**Pseudomonas aeruginosa PA4831, Probable transcriptional regulator**

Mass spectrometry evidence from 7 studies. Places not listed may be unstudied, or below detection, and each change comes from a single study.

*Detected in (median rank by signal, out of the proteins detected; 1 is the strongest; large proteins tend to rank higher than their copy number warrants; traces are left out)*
* cultured cells — #1800 of 3400 (5 studies, 1100 to 2300)
* cultured cells (Pseudomonas aeruginosa with Pseudomonas phage WCHPA-P1) — #2100 of 3400 (1 study)
* cultured cells (Pseudomonas aeruginosa with Pseudomonas phage phiKZ) — #2100 of 3300 (1 study)

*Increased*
* Pseudomonas aeruginosa cultured in LB medium to early stationary phase; oxaborole-resistant mutant 10 vs wild type: 1.5-fold (n=4)
* Pseudomonas aeruginosa cultured in LB medium to early stationary phase; oxaborole-resistant mutant 11 vs wild type: 1.8-fold (n=4)

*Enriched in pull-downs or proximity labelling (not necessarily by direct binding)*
* probe-labelled, biotin-enriched proteins from Pseudomonas aeruginosa PAO1 cells; heme probe IW39 vs DMSO, cells grown in minimal medium: 2.7-fold (n=4)
* probe-labelled, biotin-enriched proteins from Pseudomonas aeruginosa PAO1 cells; heme probe IW02 vs DMSO: 2.5-fold (n=4)